## PKD_channel domain-containing protein (CELE_Y54G11A.1), Caenorhabditis elegans

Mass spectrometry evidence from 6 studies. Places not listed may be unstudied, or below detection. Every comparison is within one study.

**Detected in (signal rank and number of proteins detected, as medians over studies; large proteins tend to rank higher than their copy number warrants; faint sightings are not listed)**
• gonad	rank 1400 of 2700 (1 study)
• young adult	rank 2300 of 5400 (1 study)
• whole body	rank 3000 of 5100 (3 studies, 2200 to 3000)

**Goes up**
• whole adult C. elegans worms; day 15 vs day 1 of adulthood, wild type: 2.5x (n=4)

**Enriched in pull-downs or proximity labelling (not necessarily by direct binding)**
• streptavidin pull-downs from whole-worm lysates of Caenorhabditis elegans; SUTU-7::TurboID pull-down vs rab-3 promoter TurboID control pull-down: 49x (n=3)